# DCN1-like protein 2 (Dcun1d2), Mus musculus

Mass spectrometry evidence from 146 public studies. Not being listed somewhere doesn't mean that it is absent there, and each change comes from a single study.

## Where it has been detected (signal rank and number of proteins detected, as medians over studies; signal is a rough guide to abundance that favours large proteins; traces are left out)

  quadriceps muscle  rank 900 of 3100 (3 studies, 770 to 1100)
  rectus femoris muscle  rank 920 of 2700 (1 study)
  flexor digitorum brevis muscle  rank 800 of 1700 (1 study)
  gastrocnemius muscle  rank 1100 of 3100 (6 studies, 900 to 1700)
  extensor digitorum longus muscle  rank 1200 of 3400 (2 studies, 580 to 1800)
  soleus muscle  rank 1400 of 4200 (5 studies, 680 to 2300)
  tibialis anterior muscle  rank 990 of 2000 (3 studies, 780 to 1500)
  triceps brachii muscle  rank 1100 of 2000 (1 study)
  muscle  rank 1500 of 3500 (1 study)
  left atrium  rank 1900 of 5300 (2 studies, 1600 to 2100)
  diaphragm  rank 2000 of 6100 (1 study)
  peripheral nerve  rank 1400 of 2900 (1 study)
  right atrium  rank 2000 of 5500 (2 studies, 1500 to 2500)
  heart  rank 1800 of 4500 (22 studies, middle half 1400 to 2200)
  right ventricle  rank 1900 of 4800 (4 studies, 1100 to 2400)
  skeletal muscle  rank 1700 of 3700 (12 studies, middle half 1400 to 2000)
  left ventricle  rank 2000 of 4800 (5 studies, 1000 to 2300)
  heart left ventricle  rank 2000 of 4600 (4 studies, 1500 to 2900)
  cultured hippocampal neurons  rank 2000 of 4400 (1 study)
  Hoxb8-FL cells  rank 1700 of 2600 (1 study)
  pancreas  rank 3000 of 7900 (1 study)
  muscle-tendon junction  rank 2000 of 3400 (1 study)
  heart infarct border zone  rank 1900 of 2900 (1 study)
  neural retina  rank 2700 of 5300 (1 study)
  spinal cord  rank 2900 of 5400 (2 studies, 2100 to 3600)
  cardiomyocytes  rank 3000 of 5800 (2 studies, 2700 to 3400)
  striatum  rank 3000 of 5700 (5 studies, 2700 to 5300)
  lung  rank 3200 of 6300 (3 studies, 2600 to 4600)
  embryonic fibroblasts  rank 3900 of 9000 (1 study)
  midbrain  rank 2900 of 5100 (1 study)
  naive CD4+ T cells  rank 2800 of 4500 (1 study)
  CD8+ T cells  rank 3600 of 7100 (2 studies, 2300 to 4900)
  retina  rank 3600 of 6700 (4 studies, 2400 to 4200)
  primary neurons  rank 4200 of 9200 (1 study)
  brown adipose tissue  rank 3400 of 6000 (4 studies, 3200 to 4500)
  cortex  rank 3700 of 6700 (1 study)
  kidney  rank 4100 of 8100 (2 studies, 3900 to 4400)
  hippocampus  rank 3500 of 5900 (16 studies, middle half 2700 to 4100)
  cerebellum  rank 3700 of 6500 (4 studies, 3200 to 4200)
  cerebral cortex  rank 3800 of 6700 (8 studies, middle half 2900 to 4200)
  brain  rank 3800 of 6700 (15 studies, middle half 3100 to 4200)
  CD4+ T cells  rank 4200 of 7400 (3 studies, 3700 to 4800)
  mini-oocytes  rank 3800 of 6000 (1 study)
  dorsal root ganglion  rank 4700 of 8800 (2 studies, 4500 to 5000)
  liver  rank 4500 of 7800 (5 studies, 3000 to 5600)
  sciatic nerve  rank 4200 of 6700 (4 studies, 1900 to 4900)
  peritoneal macrophages  rank 4300 of 6800 (1 study)
  BV-2 cells  rank 4700 of 8100 (1 study)
  pancreatic islets  rank 5000 of 8500 (2 studies, 4100 to 5800)
  subcutaneous adipose tissue  rank 5200 of 8700 (1 study)
  visceral adipose tissue  rank 5200 of 8700 (1 study)
  C2C12 cells  rank 4700 of 7200 (1 study)
  microglia  rank 5100 of 8300 (2 studies, 3800 to 6400)
  forebrain  rank 4900 of 7600 (1 study)
  thalamus  rank 5400 of 8800 (1 study)
  blood progenitor cells  rank 5200 of 8300 (1 study)
  glomeruli  rank 6000 of 9700 (1 study)

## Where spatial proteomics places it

  cytoplasm  liver

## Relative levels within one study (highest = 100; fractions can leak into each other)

  microglia 100, BV-2 cells 56, cultured microglia 23
  skeletal muscle 100, heart 72, brain 41, lung 26, down to stomach 19
  dorsal spinal cord 100, sciatic nerve 66, dorsal root ganglion 50

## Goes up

  4 weeks vs 1 week of age, in brain of C57BL/6J mice: 2.2x (n=9)
  4 weeks vs 1 week of age, in kidney of C57BL/6J mice: 2x (n=10)
  hepatocyte Tsc1 knockout with RagA GTP vs wild type, in livers of adult female mice after 24 h fasting: 1.4x (n=4)
  450 mOsm/l medium vs 350 mOsm/l control, both at 37 °C, in quiescent primary lung fibroblasts from mice, grown to confluence in culture: 1.5x (n=2)
  Ndufs4 knockout vs non-targeting control, in allograft tumors of mouse melanoma cells grown in C57BL/6 mice: 1.4x (n=4)
  14-week-old vs 4-week-old females, in sciatic nerve of C57BL/6J mice: 1.5x (n=3)

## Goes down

  activated vs naive, in primary B cells from mouse lymph nodes: quantified only in Naive (n=3)
  anti-CD40 (40 h) vs naive, in B cells purified from lymph nodes of adult C57BL/6 mice: 7x (n=3)
  anti-IgM + anti-CD40 (40 h) vs naive, in B cells purified from lymph nodes of adult C57BL/6 mice: quantified only in naive (n=3)
  COX10 knockout vs wild type, in gastrocnemius muscle of adult male mice: 1.9x (n=3)
  wild-type Citrobacter rodentium infection vs uninfected, in intestinal epithelial cells isolated from the colon of mice: 1.8x (n=2)
  Slc6a6 (TauT) knockout vs wild type, in Lin-negative leukemia stem cells sorted from spleens of leukemic mice: 1.7x (n=5)
  CCl4 vs olive oil control, in liver of male C57BL/6 mice: 1.3x (n=3)
  32 °C vs 37 °C, both in 350 mOsm/l medium, in quiescent primary lung fibroblasts from mice, grown to confluence in culture: 1.4x (n=2)

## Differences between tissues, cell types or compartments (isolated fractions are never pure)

  dorsal spinal cord vs dorsal root ganglia, in Mus musculus: 2x higher (n=6)
  kidney vs brain, in Mus musculus: 1.4x lower (n=2)
  kidney vs liver, ZT4, in Mus musculus nuclear extract: 3.5x higher (n=3)
  left atrium vs left ventricle, in heart tissue of mice: 1.6x higher (n=3)